Title: dapH (2,3,4,5-tetrahydropyridine-2,6-dicarboxylate N-acetyltransferase) in Staphylococcus aureus

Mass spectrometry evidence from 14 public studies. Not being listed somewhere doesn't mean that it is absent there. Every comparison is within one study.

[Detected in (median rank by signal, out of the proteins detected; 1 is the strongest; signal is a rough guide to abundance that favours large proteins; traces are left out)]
  cultured cells — rank 720 of 1500 (12 studies, middle half 580 to 940)

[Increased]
  Staphylococcus aureus NCTC8325 cultures in Mueller-Hinton broth; stationary phase vs exponential phase: 2.3x (n=4)
  ciprofloxacin-resistant Staphylococcus aureus (strain NCTC 8325 background); A549 cell infection environment vs TSB medium: 1.5x (n=3)
  Staphylococcus aureus USA300 LAC wild-type cells grown in TSB; 500 µM 2,2-dipyridyl (6 h) vs untreated: 1.8x (n=3)
  cells of Staphylococcus aureus USA300 LAC grown in TSB; 16 h vs 3 h of growth: 1.7x (n=4)
  Staphylococcus aureus USA300 JE2 cultures in BHI broth; cefazolin (16 µg/mL) vs untreated: 1.5x (n=3)

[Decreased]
  S. aureus Newman cultured in TSB; crizotinib (0.5x MIC, 1 h) vs untreated: 2x (n=3)
  S. aureus Newman cultured in TSB; crizotinib (0.5x MIC, 2 h) vs untreated: 5.3x (n=3)
  ciprofloxacin-sensitive Staphylococcus aureus (strain NCTC 8325 background); A549 cell infection environment vs TSB medium: 1.5x (n=3)
  ciprofloxacin-resistant Staphylococcus aureus (strain NCTC 8325 background) vs ciprofloxacin-sensitive Staphylococcus aureus (strain NCTC 8325 background); ciprofloxacin-resistant vs ciprofloxacin-sensitive strain, both in TSB medium: 1.9x (n=3)
  Staphylococcus aureus USA300 JE2 strains grown in Mueller-Hinton broth; monensin-resistant mutant 1 vs susceptible parent strain: 2x (n=2)
  Staphylococcus aureus USA300 JE2 strains grown in Mueller-Hinton broth; monensin-resistant mutant 2 vs susceptible parent strain: 3x (n=2)
  Staphylococcus aureus USA300 JE2 strains grown in Mueller-Hinton broth; monensin-resistant mutant 3 vs susceptible parent strain: 2.5x (n=2)
  Staphylococcus aureus USA300 JE2 strains grown in Mueller-Hinton broth; monensin-resistant mutant 4 vs susceptible parent strain: 3.2x (n=2)